Title: Chadl Chondroadherin-like protein in Mus musculus [E9Q7T7]

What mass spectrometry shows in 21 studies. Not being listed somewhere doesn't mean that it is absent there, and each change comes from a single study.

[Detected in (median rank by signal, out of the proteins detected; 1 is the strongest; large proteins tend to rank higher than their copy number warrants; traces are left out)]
• tendon | rank 160 of 2300 (1 study)
• forepaw | rank 490 of 3500 (1 study)
• cardiomyocytes | rank 530 of 910 (1 study)
• dentate gyrus | rank 1500 of 4700 (1 study)
• peripheral nerve | rank 2000 of 2900 (1 study)
• hippocampus | rank 3500 of 7200 (2 studies, 2500 to 4600)
• sciatic nerve | rank 3800 of 7000 (3 studies, 1900 to 4500)
• lung | rank 4100 of 7900 (1 study)
• hippocampal neurons | rank 4600 of 8000 (1 study)
• cerebral cortex | rank 4600 of 7800 (2 studies, 4400 to 4800)
• dorsal root ganglion | rank 5500 of 8800 (2 studies, 5200 to 5800)
• brain | rank 5100 of 7400 (3 studies, 2500 to 5500)

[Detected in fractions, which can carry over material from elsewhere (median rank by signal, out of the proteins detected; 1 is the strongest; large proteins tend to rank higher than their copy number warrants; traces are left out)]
• Tm1 cells, culture medium | rank 200 of 940 (1 study)
• Melan-a cells, culture medium | rank 240 of 850 (1 study)
• cancer-associated fibroblasts, culture medium | rank 680 of 3400 (1 study)

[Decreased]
• allograft tumors of mouse melanoma cells grown in C57BL/6 mice; Ndufs4 knockout vs non-targeting control: 1.9x (n=4)
• sciatic nerve of C57BL/6J mice; 14-week-old vs 4-week-old females: 1.7x (n=3)

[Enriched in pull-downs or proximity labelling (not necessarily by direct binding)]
• biotin-poly-dG (15-mer) pull-downs from brain lysate of 16-week-old C57BL/6J mice vs biotin-poly-dA (15-mer) pull-downs from brain lysate of 16-week-old C57BL/6J mice; poly-dG pull-down vs poly-dA pull-down: 11x (n=2)
• biotin-labeled proteins enriched from mouse cerebellum after in vivo photo-proximity labeling with GRID2 nanobody Nb381-DBF and labeling reagent 2; light irradiation (50 mA) vs 0 mA: quantified only in light 50 mA (n=2)